## stcD (N-methylproline demethylase) in Pseudomonas putida

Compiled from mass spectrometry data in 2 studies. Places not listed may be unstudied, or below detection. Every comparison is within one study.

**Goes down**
• engineered Pseudomonas putida KT2440 strain grown in M9 minimal medium; p-coumarate added to D-alanine and L-malate vs D-alanine and L-malate alone: 1.9x (n=3)
• Pseudomonas putida KT2440 strain HGL0500 cultured in M9 glucose medium; isoprenol vs no isoprenol: 4.8x (n=3)
• Pseudomonas putida KT2440 strain HGL0638 cultured in M9 glucose medium; isoprenol vs no isoprenol: 5.1x (n=3)